Sodium/potassium/calcium exchanger 5 (SLC24A5), Homo sapiens [Q71RS6]

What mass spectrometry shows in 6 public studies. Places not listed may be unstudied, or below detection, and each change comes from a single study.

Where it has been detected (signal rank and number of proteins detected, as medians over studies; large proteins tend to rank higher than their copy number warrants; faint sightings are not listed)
* WM239A cells | no. 4500 of 7200 (1 study)
* melanoma cells | no. 4800 of 7400 (1 study)
* SK-MEL-28 cells | no. 6800 of 11000 (1 study)

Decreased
* chronic BRAF-inhibitor resistant vs parental, both DMSO-treated [human K029A melanoma cells]: 14-fold (n=3)
* doxycycline-induced CDS2 knockout vs DMSO vehicle [human OMM2.5 uveal melanoma cells expressing Cas9 with a doxycycline-inducible CDS2 sgRNA]: 1.8-fold (n=3)
* 12 h after enzymatic dissociation vs undissociated monolayer [human induced pluripotent stem cell-derived retinal pigment epithelium monolayers]: 1.4-fold (n=3)
* 48 h after enzymatic dissociation vs undissociated monolayer [human induced pluripotent stem cell-derived retinal pigment epithelium monolayers]: 1.9-fold (n=3)